Positive-mode metabolites in resting pulmonary artery plasma of people with connective tissue disease and suspected or confirmed pulmonary arterial hypertension

Plasma was taken from the pulmonary artery of adults with connective tissue disease and suspected or confirmed pulmonary arterial hypertension at rest, before exercise, during right heart catheterization. Pulmonary artery blood is mixed venous blood that has returned from the whole body and not yet passed through the lungs. Participants fasted for at least four hours beforehand.

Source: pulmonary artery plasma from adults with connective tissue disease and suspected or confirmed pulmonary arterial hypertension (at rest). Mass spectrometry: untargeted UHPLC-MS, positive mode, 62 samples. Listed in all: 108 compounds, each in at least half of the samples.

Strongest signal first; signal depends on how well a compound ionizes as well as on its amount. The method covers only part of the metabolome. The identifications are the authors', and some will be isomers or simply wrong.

molecule	detected_in
Valine	62/62
Carnitine	62/62
Phenylalanine	62/62
Proline	62/62
Leucine or Isoleucine	62/62
Creatinine	62/62
Choline	62/62
Tryptophan	62/62
CAR 2:0	62/62
Caffeine	62/62
Creatine	62/62
Glutamine	62/62
Alanine	62/62
Arginine	62/62
5-Oxoproline	62/62
5,6-Dihydrothymine	62/62
Histidine	62/62
Lysine	62/62
CAR 8:1	62/62
Tyrosine	62/62
CAR 10:0	62/62
CAR 14:1	62/62
Threonine	62/62
CAR 18:1	62/62
CAR 16:0	62/62
ADMA	62/62
CAR 18:2	62/62
Bilirubin	62/62
Anthranilic acid	62/62
Methionine	62/62
S1P	62/62
CAR 12:1	62/62
Dimethylglycine	62/62
gamma-Glutamyl-gamma-aminobutyric acid	62/62
Glutamic acid	62/62
CAR 12:0	62/62
CAR 8:0	62/62
CAR 4:0;Me or CAR 5:0	62/62
N-Methylhistidine	62/62
CAR 16:1	62/62
Nicotinic acid	62/62
Glycine	62/62
Serine	62/62
5-Hydroxyisouric acid	62/62
CAR 14:0	62/62
Kynurenine	62/62
CAR 6:0	62/62
Ornithine	62/62
Indole	62/62
Adenosine	55/62
CAR 4:0	62/62
Citrulline	62/62
Indoxyl	62/62
CAR 3:0	61/62
Phosphoserine	62/62
Indole-3-acetic acid	62/62
5-Hydroxyindoleacetic acid	62/62
N6,N6,N6-Trimethyllysine	62/62
Biliverdin	62/62
Cystine	62/62
CAR 8:0;OH	62/62
Cysteine	62/62
N-Acetylhistidine	62/62
Allantoic acid	62/62
CAR 16:2	62/62
Phosphocreatine	62/62
Asparagine	62/62
Aspartic acid	62/62
N1-Acetylspermidine	62/62
cCMP	62/62
Dopamine	62/62
4-Acetamidobutanoic acid	62/62
CAR 6:1	62/62
CAR 18:0	62/62
CAR 18:3	62/62
CAR 10:0;OH	62/62
CAR 14:1;OH	62/62
Sphinganine 1-phosphate	62/62
Xanthine	62/62
Pantothenic acid	62/62
CAR 9:0	62/62
CAR 14:0;OH	62/62
Sphingosine	62/62
Diethanolamine	62/62
Indolepyruvic acid	62/62
CAR 16:1;OH	62/62
CAR 15:0;OH	62/62
CAR 16:0;OH	62/62
CAR 12:0;OH	62/62
gamma-Oxalocrotonic acid	61/62
N-Methylglutamic acid	62/62
Kynurenic acid	62/62
6-Hydroxykynurenic acid	59/62
Phosphocholine	62/62
CAR 17:0	62/62
Cystathionine	53/62
Cysteic acid	62/62
Pantetheine	36/62
CAR 18:4	62/62
CAR 5:1	62/62
4-Pyridoxic acid	59/62
N-Acetylputrescine	62/62
CAR 3:1	62/62
CAR 21:6	58/62
Spermidine	41/62
Serotonin	50/62
CAR 6:0;OH	42/62
gamma-Glutamylcysteine	31/62

Branched-chain and aromatic amino acids, free carnitine, creatinine, choline and acetylcarnitine lead the list, with a series of medium- and long-chain acylcarnitines further down. Caffeine ranks high and comes from the diet.